**PS O-40:3**

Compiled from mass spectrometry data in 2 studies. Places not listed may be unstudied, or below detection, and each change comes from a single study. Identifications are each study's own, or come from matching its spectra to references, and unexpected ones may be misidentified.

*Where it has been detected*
- MIA PaCa-2 cells (Homo sapiens)	1 study
- spinal cord (Mus musculus)	1 study

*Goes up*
- brain of Plp1-iCKO-Myrf mice; Cre-positive (Myrf loss) vs Cre-negative, 6 weeks after tamoxifen: quantified only in Cre+ 6 wk (n=3)